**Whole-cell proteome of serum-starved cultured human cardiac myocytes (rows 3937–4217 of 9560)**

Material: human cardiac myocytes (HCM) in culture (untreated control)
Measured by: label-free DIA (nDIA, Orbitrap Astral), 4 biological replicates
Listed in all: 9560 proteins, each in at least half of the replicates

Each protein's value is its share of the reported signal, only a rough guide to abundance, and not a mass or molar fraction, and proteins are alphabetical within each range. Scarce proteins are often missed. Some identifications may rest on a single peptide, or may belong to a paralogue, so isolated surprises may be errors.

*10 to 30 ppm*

| gene name | name |
| --- | --- |
| ABCC4 | ATP-binding cassette sub-family C member 4 |
| ABCC5 | ATP-binding cassette sub-family C member 5 |
| ABHD16A | Phosphatidylserine lipase ABHD16A |
| ABRAXAS2 | BRISC complex subunit Abraxas 2 |
| ACBD6 | Acyl-CoA-binding domain-containing protein 6 |
| ACOX2 | Peroxisomal acyl-coenzyme A oxidase 2 |
| ACYP2 | Acylphosphatase-2 |
| AFDN | Afadin |
| AFG2B | ATPase family gene 2 protein homolog B |
| AHR | Aryl hydrocarbon receptor |
| AKAP9 | A-kinase anchor protein 9 |
| AKT2 | RAC-beta serine/threonine-protein kinase |
| ALDH1A2 | Retinal dehydrogenase 2 |
| ANKEF1 | Ankyrin repeat and EF-hand domain-containing protein 1 |
| ANKMY2 | Ankyrin repeat and MYND domain-containing protein 2 |
| ANKRD10 | Ankyrin repeat domain-containing protein 10 |
| ANXA13 | Annexin A13 |
| AP3M2 | AP-3 complex subunit mu-2 |
| ARL5B | ADP-ribosylation factor-like protein 5B |
| ASMTL | Probable bifunctional dTTP/UTP pyrophosphatase/methyltransferase protein |
| ATM | Serine-protein kinase ATM |
| ATP2C1 | Calcium-transporting ATPase type 2C member 1 |
| ATP6V0A2 | V-type proton ATPase 116 kDa subunit a 2 |
| ATP6V0D2 | V-type proton ATPase subunit d 2 |
| BAIAP2 | BAR/IMD domain-containing adapter protein 2 |
| BCKDHA | 2-oxoisovalerate dehydrogenase subunit alpha, mitochondrial |
| BOLA3 | BolA-like protein 3 |
| C3 | Complement C3 |
| CADM1 | Cell adhesion molecule 1 |
| CARNMT1 | Carnosine N-methyltransferase |
| CAV2 | Caveolin-2 |
| CBL | E3 ubiquitin-protein ligase CBL |
| CCDC12 | Coiled-coil domain-containing protein 12 |
| CCDC86 | Coiled-coil domain-containing protein 86 |
| CCDC88A | Girdin |
| CCDC9 | Coiled-coil domain-containing protein 9 |
| CDC123 | Translation initiation factor eIF2 assembly protein |
| CDC42EP1 | Cdc42 effector protein 1 |
| CDK7 | Cyclin-dependent kinase 7 |
| CDS2 | Phosphatidate cytidylyltransferase 2 |
| CERCAM | Inactive glycosyltransferase 25 family member 3 |
| CERT1 | Ceramide transfer protein |
| CETN2 | Centrin-2 |
| CHCHD1 | Small ribosomal subunit protein mS37 |
| CHMP6 | Charged multivesicular body protein 6 |
| CIT | Citron Rho-interacting kinase |
| CLASP2 | CLIP-associating protein 2 |
| CLN5 | Bis(monoacylglycero)phosphate synthase CLN5 |
| CNOT6 | CCR4-NOT transcription complex subunit 6 |
| CNPY4 | Protein canopy homolog 4 |
| CNRIP1 | CB1 cannabinoid receptor-interacting protein 1 |
| COG1 | Conserved oligomeric Golgi complex subunit 1 |
| COL20A1 | Collagen alpha-1(XX) chain |
| COL3A1 | Collagen alpha-1(III) chain |
| COL5A1 | Collagen alpha-1(V) chain |
| COQ9 | Ubiquinone biosynthesis protein COQ9, mitochondrial |
| COX19 | Cytochrome c oxidase assembly protein COX19 |
| CPSF4 | Cleavage and polyadenylation specificity factor subunit 4 |
| CPT2 | Carnitine O-palmitoyltransferase 2, mitochondrial |
| CRTC1 | CREB-regulated transcription coactivator 1 |
| CWC15 | Spliceosome-associated protein CWC15 homolog |
| CXCL12 | Stromal cell-derived factor 1 |
| CXorf38 | Uncharacterized protein CXorf38 |
| DCUN1D1 | DCN1-like protein 1 |
| DLGAP4 | Disks large-associated protein 4 |
| DMXL1 | DmX-like protein 1 |
| DNAJB12 | DnaJ homolog subfamily B member 12 |
| DTX3L | E3 ubiquitin-protein ligase DTX3L |
| EDEM3 | ER degradation-enhancing alpha-mannosidase-like protein 3 |
| EFEMP2 | EGF-containing fibulin-like extracellular matrix protein 2 |
| EIF4E2 | Eukaryotic translation initiation factor 4E type 2 |
| EIF5A2 | Eukaryotic translation initiation factor 5A-2 |
| ELOVL1 | Very long chain fatty acid elongase 1 |
| EMC4 | ER membrane protein complex subunit 4 |
| EMC6 | ER membrane protein complex subunit 6 |
| EMILIN2 | EMILIN-2 |
| ERBIN | Erbin |
| ERC2 | ERC protein 2 |
| EXOSC5 | Exosome complex component RRP46 |
| EXOSC7 | Exosome complex component RRP42 |
| FADS2 | Acyl-CoA 6-desaturase |
| FAM20B | Glycosaminoglycan xylosylkinase |
| FAM210A | Protein FAM210A |
| FAM8A1 | Protein FAM8A1 |
| FCGRT | IgG receptor FcRn large subunit p51 |
| FCSK | L-fucose kinase |
| FMR1 | Fragile X messenger ribonucleoprotein 1 |
| FRMD8 | FERM domain-containing protein 8 |
| FXN | Frataxin, mitochondrial |
| GAK | Cyclin-G-associated kinase |
| GCC2 | GRIP and coiled-coil domain-containing protein 2 |
| GDF15 | Growth/differentiation factor 15 |
| GGA1 | ADP-ribosylation factor-binding protein GGA1 |
| GGA2 | ADP-ribosylation factor-binding protein GGA2 |
| GIPC3 | PDZ domain-containing protein GIPC3 |
| GIT2 | ARF GTPase-activating protein GIT2 |
| GNB4 | Guanine nucleotide-binding protein subunit beta-4 |
| GOLGA4 | Golgin subfamily A member 4 |
| GOLGA7 | Golgin subfamily A member 7 |
| GPALPP1 | GPALPP motifs-containing protein 1 |
| GPR107 | Protein GPR107 |
| GTF3C4 | General transcription factor 3C polypeptide 4 |
| HACD4 | Very-long-chain (3R)-3-hydroxyacyl-CoA dehydratase 4 |
| HDAC6 | Protein deacetylase HDAC6 |
| HDAC7 | Histone deacetylase 7 |
| HECW2 | E3 ubiquitin-protein ligase HECW2 |
| HLA-H | Putative HLA class I histocompatibility antigen, alpha chain H |
| HRAS | GTPase HRas |
| HS3ST3B1 | Heparan sulfate glucosamine 3-O-sulfotransferase 3B1 |
| HSD11B1 | 11-beta-hydroxysteroid dehydrogenase 1 |
| HTATIP2 | Protein HTATIP2 |
| HTATSF1 | 17S U2 SnRNP complex component HTATSF1 |
| IFIT3 | Interferon-induced protein with tetratricopeptide repeats 3 |
| INPP1 | Inositol polyphosphate 1-phosphatase |
| INPPL1 | Phosphatidylinositol 3,4,5-trisphosphate 5-phosphatase 2 |
| INTS5 | Integrator complex subunit 5 |
| INTS7 | Integrator complex subunit 7 |
| IPO11 | Importin-11 |
| IQGAP2 | Ras GTPase-activating-like protein IQGAP2 |
| ISY1 | Pre-mRNA-splicing factor ISY1 homolog |
| ITGA4 | Integrin alpha-4 |
| JAK1 | Tyrosine-protein kinase JAK1 |
| JAM3 | Junctional adhesion molecule C |
| JUND | Transcription factor JunD |
| KAT5 | Histone acetyltransferase KAT5 |
| KDELR3 | ER lumen protein-retaining receptor 3 |
| KEAP1 | Kelch-like ECH-associated protein 1 |
| KIF23 | Kinesin-like protein KIF23 |
| KLHDC8A | Kelch domain-containing protein 8A |
| LDLR | Low-density lipoprotein receptor |
| LEO1 | RNA polymerase-associated protein LEO1 |
| LIG3 | DNA ligase 3 |
| LITAF | Lipopolysaccharide-induced tumor necrosis factor-alpha factor |
| LLGL1 | Lethal(2) giant larvae protein homolog 1 |
| LMCD1 | LIM and cysteine-rich domains protein 1 |
| LRSAM1 | E3 ubiquitin-protein ligase LRSAM1 |
| LTN1 | E3 ubiquitin-protein ligase listerin |
| LYPLAL1 | Lysophospholipase-like protein 1 |
| MAGED1 | Melanoma-associated antigen D1 |
| MAP2K4 | Dual specificity mitogen-activated protein kinase kinase 4 |
| MAP2K6 | Dual specificity mitogen-activated protein kinase kinase 6 |
| MCAM | Cell surface glycoprotein MUC18 |
| MDP1 | Magnesium-dependent phosphatase 1 |
| ME3 | NADP-dependent malic enzyme, mitochondrial |
| MED23 | Mediator of RNA polymerase II transcription subunit 23 |
| METTL1 | tRNA (guanine-N(7)-)-methyltransferase |
| MICALL1 | MICAL-like protein 1 |
| MMAB | Corrinoid adenosyltransferase MMAB |
| MOSPD2 | Motile sperm domain-containing protein 2 |
| MRPL41 | Large ribosomal subunit protein mL41 |
| MRPL50 | Large ribosomal subunit protein mL50 |
| MRPS26 | Small ribosomal subunit protein mS26 |
| MYLK | Myosin light chain kinase, smooth muscle |
| NAA35 | N-alpha-acetyltransferase 35, NatC auxiliary subunit |
| NCK2 | Cytoplasmic protein NCK2 |
| NCOA5 | Nuclear receptor coactivator 5 |
| NDC80 | Kinetochore protein NDC80 homolog |
| NECAP1 | Adaptin ear-binding coat-associated protein 1 |
| NHSL2 | NHS-like protein 2 |
| NT5C3B | 7-methylguanosine phosphate-specific 5'-nucleotidase |
| NT5DC3 | 5'-nucleotidase domain-containing protein 3 |
| NUB1 | NEDD8 ultimate buster 1 |
| NUBP1 | Cytosolic Fe-S cluster assembly factor NUBP1 |
| NUDT1 | Oxidized purine nucleoside triphosphate hydrolase |
| NUF2 | Kinetochore protein Nuf2 |
| OSBPL3 | Oxysterol-binding protein-related protein 3 |
| OSBPL5 | Oxysterol-binding protein-related protein 5 |
| OTULIN | Ubiquitin thioesterase otulin |
| PAF1 | RNA polymerase II-associated factor 1 homolog |
| PANK4 | 4'-phosphopantetheine phosphatase |
| PARP14 | Protein mono-ADP-ribosyltransferase PARP14 |
| PARVB | Beta-parvin |
| PHF2 | Lysine-specific demethylase PHF2 |
| PHKG2 | Phosphorylase b kinase gamma catalytic chain, liver/testis isoform |
| PIGU | GPI-anchor transamidase component PIGU |
| POLR1B | DNA-directed RNA polymerase I subunit RPA2 |
| POMP | Proteasome maturation protein |
| PPP1R8 | Nuclear inhibitor of protein phosphatase 1 |
| PPP6R2 | Serine/threonine-protein phosphatase 6 regulatory subunit 2 |
| PRKCD | Protein kinase C delta type |
| PRTFDC1 | Phosphoribosyltransferase domain-containing protein 1 |
| PSME4 | Proteasome activator complex subunit 4 |
| PTGR2 | Prostaglandin reductase 2 |
| PTPRA | Receptor-type tyrosine-protein phosphatase alpha |
| PUM2 | Pumilio homolog 2 |
| QSOX1 | Sulfhydryl oxidase 1 |
| QSOX2 | Sulfhydryl oxidase 2 |
| RAB27B | Ras-related protein Rab-27B |
| RABAC1 | Prenylated Rab acceptor protein 1 |
| RABEPK | Rab9 effector protein with kelch motifs |
| RALBP1 | RalA-binding protein 1 |
| RANBP6 | Ran-binding protein 6 |
| RANBP9 | Ran-binding protein 9 |
| RBBP5 | Retinoblastoma-binding protein 5 |
| RBKS | Ribokinase |
| RBM12B | RNA-binding protein 12B |
| RBM15B | Putative RNA-binding protein 15B |
| RBM27 | RNA-binding protein 27 |
| RBM33 | RNA-binding protein 33 |
| RBM5 | RNA-binding protein 5 |
| RCOR1 | REST corepressor 1 |
| RDH13 | Retinol dehydrogenase 13 |
| RELCH | RAB11-binding protein RELCH |
| RFC3 | Replication factor C subunit 3 |
| RHBDD2 | Rhomboid domain-containing protein 2 |
| RHOB | Rho-related GTP-binding protein RhoB |
| RIF1 | Telomere-associated protein RIF1 |
| RNF25 | E3 ubiquitin-protein ligase RNF25 |
| RPRD1A | Regulation of nuclear pre-mRNA domain-containing protein 1A |
| RPRD2 | Regulation of nuclear pre-mRNA domain-containing protein 2 |
| SAP130 | Histone deacetylase complex subunit SAP130 |
| SEC23B | Protein transport protein Sec23B |
| SELENOH | Selenoprotein H |
| SERPINB9 | Serpin B9 |
| SERPING1 | Plasma protease C1 inhibitor |
| SETD3 | Actin-histidine N-methyltransferase |
| SF3B5 | Splicing factor 3B subunit 5 |
| SHPK | Sedoheptulokinase |
| SLC2A14 | Solute carrier family 2, facilitated glucose transporter member 14 |
| SLC35F6 | Solute carrier family 35 member F6 |
| SLC39A10 | Zinc transporter ZIP10 |
| SMAP | Small acidic protein |
| SMAP1 | Stromal membrane-associated protein 1 |
| SMARCE1 | SWI/SNF-related matrix-associated actin-dependent regulator of chromatin subfamily E member 1 |
| SNX29 | Sorting nexin-29 |
| SPRYD7 | SPRY domain-containing protein 7 |
| SQLE | Squalene monooxygenase |
| STX19 | Syntaxin-19 |
| SUN2 | SUN domain-containing protein 2 |
| SUPT6H | Transcription elongation factor SPT6 |
| SURF1 | Surfeit locus protein 1 |
| SUSD2 | Sushi domain-containing protein 2 |
| SZRD1 | SUZ RNA-binding domain-containing |
| TBC1D1 | TBC1 domain family member 1 |
| TBC1D22A | TBC1 domain family member 22A |
| TCAF1 | TRPM8 channel-associated factor 1 |
| TCEAL4 | Transcription elongation factor A protein-like 4 |
| TCP11L1 | T-complex protein 11-like protein 1 |
| TEAD1 | Transcriptional enhancer factor TEF-1 |
| TELO2 | Telomere length regulation protein TEL2 homolog |
| TFPI2 | Tissue factor pathway inhibitor 2 |
| THADA | tRNA (32-2'-O)-methyltransferase regulator THADA |
| TIMM17B | Mitochondrial import inner membrane translocase subunit Tim17-B |
| TIMP3 | Metalloproteinase inhibitor 3 |
| TM7SF3 | Transmembrane 7 superfamily member 3 |
| TMBIM6 | Bax inhibitor 1 |
| TMEM179B | Transmembrane protein 179B |
| TOMM5 | Mitochondrial import receptor subunit TOM5 homolog |
| TOMM7 | Mitochondrial import receptor subunit TOM7 homolog |
| TPRKB | EKC/KEOPS complex subunit TPRKB |
| TRMT1 | tRNA (guanine(26)-N(2))-dimethyltransferase |
| TSC2 | Tuberin |
| TSEN34 | tRNA-splicing endonuclease subunit Sen34 |
| TUBAL3 | Tubulin alpha chain-like 3 |
| TXN2 | Thioredoxin, mitochondrial |
| TYMP | Thymidine phosphorylase |
| UBA7 | Ubiquitin-like modifier-activating enzyme 7 |
| UBE2C | Ubiquitin-conjugating enzyme E2 C |
| UBE2Q2 | Ubiquitin-conjugating enzyme E2 Q2 |
| UBR1 | E3 ubiquitin-protein ligase UBR1 |
| UNC119B | Protein unc-119 homolog B |
| URB2 | Unhealthy ribosome biogenesis protein 2 homolog |
| USP48 | Ubiquitin carboxyl-terminal hydrolase 48 |
| UTP11 | Probable U3 small nucleolar RNA-associated protein 11 |
| UTP6 | U3 small nucleolar RNA-associated protein 6 homolog |
| VMA21 | Vacuolar ATPase assembly integral membrane protein VMA21 |
| VPS13A | Intermembrane lipid transfer protein VPS13A |
| WAC | WW domain-containing adapter protein with coiled-coil |
| WDR55 | WD repeat-containing protein 55 |
| WDR6 | tRNA (34-2'-O)-methyltransferase regulator WDR6 |
| WDR74 | WD repeat-containing protein 74 |
| XPO4 | Exportin-4 |
| XPO6 | Exportin-6 |
| YIPF6 | Protein YIPF6 |
| YRDC | Threonylcarbamoyl-AMP synthase |
| YTHDF1 | YTH domain-containing family protein 1 |
| YY1 | Transcriptional repressor protein YY1 |
| ZMIZ2 | Zinc finger MIZ domain-containing protein 2 |
| ZNF346 | Zinc finger protein 346 |
| ZNF598 | E3 ubiquitin-protein ligase ZNF598 |
| ZWILCH | Protein zwilch homolog |